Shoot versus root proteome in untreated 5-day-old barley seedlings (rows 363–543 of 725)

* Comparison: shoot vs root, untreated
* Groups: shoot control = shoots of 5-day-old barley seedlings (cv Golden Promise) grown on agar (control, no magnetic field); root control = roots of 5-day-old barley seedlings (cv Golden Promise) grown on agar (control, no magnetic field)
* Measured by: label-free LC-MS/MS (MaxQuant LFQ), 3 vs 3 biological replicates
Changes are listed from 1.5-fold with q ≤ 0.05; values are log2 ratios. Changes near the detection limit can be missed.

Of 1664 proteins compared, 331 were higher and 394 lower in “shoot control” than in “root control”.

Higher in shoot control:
* A0A287S930 (Uncharacterized protein) | +2.0, 2/2 agree
* LOC123412380 (Delta-aminolevulinic acid dehydratase) | +2.0, 3/3 agree
* F2EGN2 (GrpE protein homolog) | +1.9, 3/3 agree
* A0A287T3T5 (Uncharacterized protein) | +1.9, 3/3 agree
* A0A287IDA5 (Uncharacterized protein) | +1.9, 3/3 agree
* F2DKX5 (Malate dehydrogenase) | +1.8, 3/3 agree
* LOC123408968 (Protein CDI) | +1.8, 3/3 agree
* A0A287EF32 (Peptidyl-prolyl cis-trans isomerase) | +1.8, 3/3 agree
* A0A287XD56 (NAD-dependent epimerase/dehydratase domain-containing protein) | +1.8, 3/3 agree
* LOC123410349 (Predicted protein) | +1.8, 3/3 agree
* A0A287WNG9 (Superoxide dismutase) | +1.7, 3/3 agree
* AGP-S1b (Glucose-1-phosphate adenylyltransferase) | +1.7, 2/2 agree
* F2DAW8 (Predicted protein) | +1.7, 3/3 agree
* F2CVI3 (inorganic diphosphatase) | +1.7, 3/3 agree
* A0A287K7P8 (Cysteine synthase) | +1.6, 3/3 agree
* A0A287MAR0 (Uncharacterized protein) | +1.5, 3/3 agree
* M0XFE2 (Translocase of chloroplast) | +1.5, 3/3 agree
* M0YD50 (Uncharacterized protein) | +1.5, 3/3 agree
* A0A287QPF4 (Uncharacterized protein) | +1.5, 3/3 agree
* A0A287GSJ3 (Uncharacterized protein) | +1.5, 3/3 agree
* A0A287PUC1 (Uncharacterized protein) | +1.4, 2/2 agree
* F2D827 (Predicted protein) | +1.4, 3/3 agree
* A0A287R8K8 (Uncharacterized protein) | +1.4, 3/3 agree
* A0A287PMW8 (Uncharacterized protein) | +1.4, 3/3 agree
* F2DMF6 (Zeta-carotene desaturase) | +1.4, 3/3 agree
* LOC123402097 (Xyloglucan endotransglucosylase/hydrolase) | +1.4, 2/2 agree
* A0A287JHV1 (4-hydroxy-tetrahydrodipicolinate synthase) | +1.4, 3/3 agree
* A0A287HHJ3 (Pectin acetylesterase) | +1.4, 3/3 agree
* M0WX05 (Uncharacterized protein) | +1.4, 2/2 agree
* M0WQY8 (Uncharacterized protein) | +1.3, 3/3 agree
* M0XCI1 (Arginine decarboxylase) | +1.3, 3/3 agree
* F2EEY9 (ornithine carbamoyltransferase) | +1.3, 3/3 agree
* A0A287EUS5 (Uncharacterized protein) | +1.3, 2/2 agree
* A0A287RGN1 (Uncharacterized protein) | +1.2, 3/3 agree
* F2E704 (Predicted protein) | +1.2, 2/2 agree
* M0WRL0 (Glutamine synthetase) | +1.2, 3/3 agree
* A0A287WLW1 (Uncharacterized protein) | +1.2, 2/2 agree
* A0A287ECP2 (Uncharacterized protein) | +1.2, 2/2 agree
* A0A287GWL8 (Laccase) | +1.1, 3/3 agree
* M0YUH2 (RHOMBOID-like protein) | +1.1, 2/2 agree
* A0A287PUD3 (Uncharacterized protein) | +1.1, 2/2 agree
* A0A287HZF0 (Pyruvate kinase) | +1.1, 3/3 agree
* A0A287FI72 (Uncharacterized protein) | +1.1, 3/3 agree
* A0A287EAI5 (Uncharacterized protein) | +1.1, 3/3 agree
* A0A287GHZ3 (Uncharacterized protein) | +1.1, 3/3 agree
* A0A287SF44 (Uncharacterized protein) | +1.1, 2/2 agree
* A0A287UMN5 (Acetolactate synthase) | +1.1, 3/3 agree
* A0A287UUP4 (Uncharacterized protein) | +1.1, 2/2 agree
* A0A287SCX5 (Strictosidine synthase conserved region domain-containing protein) | +1.1, 3/3 agree
* F2CRM6 (Predicted protein) | +1.1, 3/3 agree
* A0A287RU99 (Uncharacterized protein) | +1.1, 3/3 agree
* LOC123430567 (eIF-(iso)4F 25 kDa subunit) | +1.1, 2/2 agree
* F2DUQ7 (pyridoxal 5'-phosphate synthase (glutamine hydrolyzing)) | +1.1, 3/3 agree
* F2E7J2 (isopentenyl-diphosphate Delta-isomerase) | +1.1, 2/2 agree
* M0YR50 (Enoyl reductase (ER) domain-containing protein) | +1.0, 3/3 agree
* F2CPV3 (Predicted protein) | +1.0, 2/2 agree
* A0A287PV69 (Uncharacterized protein) | +1.0, 3/3 agree
* A0A287WNL3 (Uncharacterized protein) | +1.0, 3/3 agree

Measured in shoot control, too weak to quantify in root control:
* A0A287T458 (Uncharacterized protein) | 3/3 replicates
* A0A287JSC0 (3-isopropylmalate dehydrogenase) | 3/3 replicates
* F2D4I5 (alanine--glyoxylate transaminase) | 3/3 replicates
* S4Z1W1 (DNA-directed RNA polymerase subunit beta) | 3/3 replicates
* A0A287QNZ1 (Nucleoside diphosphate kinase) | 3/3 replicates
* M0Y2X1 (Glycosyltransferase) | 3/3 replicates
* clpP (ATP-dependent Clp protease proteolytic subunit) | 3/3 replicates
* F2CPV6 (4-coumarate--CoA ligase) | 3/3 replicates

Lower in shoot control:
* F2CQH5 (UDP-glucose 6-dehydrogenase) | -1.1, 3/3 agree
* A0A287R3A1 (Clathrin heavy chain) | -1.1, 3/3 agree
* M0Z8X2 (Uncharacterized protein) | -1.1, 3/3 agree
* M0XIV0 (Uncharacterized protein) | -1.0, 2/2 agree
* M0YJU4 (Uncharacterized protein) | -1.0, 2/2 agree
* F2EDT9 (4-aminobutyrate--pyruvate transaminase) | -1.0, 3/3 agree
* A0A287KSV7 (Uncharacterized protein) | -1.0, 3/3 agree
* A0A287GFQ2 (Uncharacterized protein) | -1.0, 3/3 agree
* A0A287FDY4 (Malic enzyme) | -1.0, 3/3 agree
* A0A287G0K8 (Uncharacterized protein) | -1.0, 3/3 agree
* A0A287GZD4 (Uncharacterized protein) | -1.0, 2/2 agree
* M0Z4F0 (Uncharacterized protein) | -1.0, 3/3 agree
* A0A287LL26 (Uncharacterized protein) | -1.0, 2/2 agree
* GST6 (Glutathione transferase) | -1.0, 3/3 agree
* F2DDM9 (dihydropyrimidine dehydrogenase (NADP(+))) | -1.0, 3/3 agree
* M0Y2T3 (Uncharacterized protein) | -1.0, 3/3 agree
* A0A287EC76 (Cellulose synthase) | -0.9, 3/3 agree
* F2DNZ5 (Predicted protein) | -0.9, 3/3 agree
* M0Y182 (Uncharacterized protein) | -0.9, 2/2 agree
* F2D5L5 (tricin synthase) | -0.9, 3/3 agree
* A0A287IF50 (Uncharacterized protein) | -0.9, 2/2 agree
* F2D6C1 (alanine--glyoxylate transaminase) | -0.9, 3/3 agree
* A0A287IP00 (Uncharacterized protein) | -0.9, 2/2 agree
* A0A287I9Q8 (Uncharacterized protein) | -0.9, 2/2 agree
* F2CR56 (phosphoenolpyruvate carboxylase) | -0.9, 3/3 agree
* A0A287TH39 (Uncharacterized protein) | -0.9, 2/2 agree
* A0A287Q8Y3 (Cysteine synthase) | -0.9, 3/3 agree
* A0A287M1P5 (Alpha-1,4 glucan phosphorylase) | -0.9, 3/3 agree
* F2CPL1 (Predicted protein) | -0.9, 3/3 agree
* F2D1U7 (UMP-CMP kinase) | -0.9, 3/3 agree
* A0A287PU20 (Aconitate hydratase) | -0.9, 3/3 agree
* A0A287IRL1 (Uncharacterized protein) | -0.9, 2/2 agree
* A0A287JHQ6 (Uncharacterized protein) | -0.9, 3/3 agree
* A0A287KCB3 (Malic enzyme) | -0.9, 2/2 agree
* A0A287IX56 (Uncharacterized protein) | -0.9, 2/2 agree
* M0YEA2 (Ferredoxin--NADP reductase, chloroplastic) | -0.9, 2/2 agree
* A0A287JL94 (Superoxide dismutase) | -0.9, 3/3 agree
* A0A287E9D1 (Uncharacterized protein) | -0.8, 3/3 agree
* A0A287HJI7 (Phospho-2-dehydro-3-deoxyheptonate aldolase) | -0.8, 3/3 agree
* M0Z9Y8 (Glutamate--cysteine ligase) | -0.8, 3/3 agree
* A0A287US61 (Pyruvate dehydrogenase E1 component subunit alpha) | -0.8, 3/3 agree
* A0A287MCU7 (Uncharacterized protein) | -0.8, 3/3 agree
* A0A287UPG1 (Annexin) | -0.8, 3/3 agree
* A0A287HGF8 (Uncharacterized protein) | -0.8, 3/3 agree
* A0A287VBM1 (Acyl-coenzyme A oxidase) | -0.8, 3/3 agree
* A0A287V4Y4 (Uncharacterized protein) | -0.8, 3/3 agree
* A0A287JTQ8 (Uncharacterized protein) | -0.8, 3/3 agree
* M0V693 (Uncharacterized protein) | -0.8, 3/3 agree
* M0Y818 (Citrate synthase) | -0.8, 3/3 agree
* M0XYS7 (Uncharacterized protein) | -0.8, 3/3 agree
* A0A287HRQ3 (Uncharacterized protein) | -0.8, 2/2 agree
* A0A287RWJ7 (Uncharacterized protein) | -0.8, 2/2 agree
* A0A287MU28 (Uncharacterized protein) | -0.8, 2/2 agree
* F2CXK6 (acetyl-CoA C-acyltransferase) | -0.8, 3/3 agree
* A0A287QN80 (Uncharacterized protein) | -0.8, 2/2 agree
* F2DWX8 (NAD(P)H dehydrogenase (quinone)) | -0.8, 2/2 agree
* A0A287V7T6 (Uncharacterized protein) | -0.7, 3/3 agree
* A0A287MUJ8 (Uncharacterized protein) | -0.7, 3/3 agree

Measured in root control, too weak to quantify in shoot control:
* A0A287N7K9 (Uncharacterized protein) | 3/3 replicates
* A0A287IL70 (Uncharacterized protein) | 3/3 replicates
* A0A287UBZ4 (Uncharacterized protein) | 3/3 replicates
* A0A287W4R8 (Uncharacterized protein) | 3/3 replicates
* A0A287KKB5 (Uncharacterized protein) | 3/3 replicates
* A0A287EJS4 (Uncharacterized protein) | 3/3 replicates
* F2E693 (Predicted protein) | 3/3 replicates
* F2DEE1 (Germin-like protein) | 3/3 replicates
* A0A287X604 (Glycosyltransferase) | 3/3 replicates
* A0A287X1U8 (Uncharacterized protein) | 3/3 replicates
* A0A287RSM2 (Uncharacterized protein) | 3/3 replicates
* A0A287E4A9 (DNA helicase) | 3/3 replicates
* F2CQV6 (Annexin) | 3/3 replicates
* M0UJR6 (Uncharacterized protein) | 3/3 replicates
* A0A287IVK8 (Phenylalanine ammonia-lyase) | 3/3 replicates
* F2DYA4 (non-specific serine/threonine protein kinase) | 3/3 replicates
* A0A287GKC1 (Uncharacterized protein) | 3/3 replicates
* A0A287H107 (Uncharacterized protein) | 3/3 replicates
* A0A287SPR4 (Cellulose synthase) | 3/3 replicates
* M0W7Y4 (Uncharacterized protein) | 3/3 replicates
* A0A287GDA0 (Uncharacterized protein) | 3/3 replicates
* F2E7W9 (Predicted protein) | 3/3 replicates
* M0VB20 (Glutathione transferase) | 3/3 replicates
* F2D5T2 (Predicted protein) | 3/3 replicates
* LOC123402839 (Sulfotransferase) | 3/3 replicates
* A0A287E0W7 (Uncharacterized protein) | 3/3 replicates
* M0US99 (Uncharacterized protein) | 3/3 replicates
* A0A287Q2X6 (Alanine--tRNA ligase) | 3/3 replicates
* A0A287KEP7 (Uncharacterized protein) | 3/3 replicates
* LOC123430924 (Predicted protein) | 3/3 replicates
* A0A287W1I6 (Uncharacterized protein) | 3/3 replicates
* M0UG52 (Protein transport protein SEC23) | 3/3 replicates
* F2DI47 (Predicted protein) | 3/3 replicates
* A0A287LVT6 (Uncharacterized protein) | 3/3 replicates
* A0A287FWX3 (Uncharacterized protein) | 3/3 replicates
* E5F4N4 (acyl-CoA hydrolase) | 3/3 replicates
* F2CUI4 (Predicted protein) | 3/3 replicates
* M0XJP5 (Uncharacterized protein) | 3/3 replicates
* A0A287SW74 (Uncharacterized protein) | 3/3 replicates
* A0A287FMN2 (Flavin-containing monooxygenase) | 3/3 replicates
* F2DID2 (Peroxidase) | 3/3 replicates
* J7GHS0 (Fructan-fructan 1-fructosyltransferase) | 3/3 replicates
* A0A287W7W8 (Uncharacterized protein) | 3/3 replicates
* A0A287WZ92 (Uncharacterized protein) | 3/3 replicates
* F2EK02 (Predicted protein) | 3/3 replicates
* A0A287QYX6 (Uncharacterized protein) | 3/3 replicates
* A0A287LDK3 (Uncharacterized protein) | 3/3 replicates
* A0A287MPQ9 (Uncharacterized protein) | 3/3 replicates
* M0VXA8 (Uncharacterized protein) | 3/3 replicates
* A0A287I7P3 (Uncharacterized protein) | 3/3 replicates
* M0V6P7 (Uncharacterized protein) | 3/3 replicates
* M0XW13 (Uncharacterized protein) | 3/3 replicates
* F2E110 (Predicted protein) | 3/3 replicates
* A0A287HI13 (Uncharacterized protein) | 3/3 replicates
* M0WBJ1 (Uncharacterized protein) | 3/3 replicates
* A0A287GKH4 (Uncharacterized protein) | 3/3 replicates
* M0YTQ5 (Glycosyltransferase) | 3/3 replicates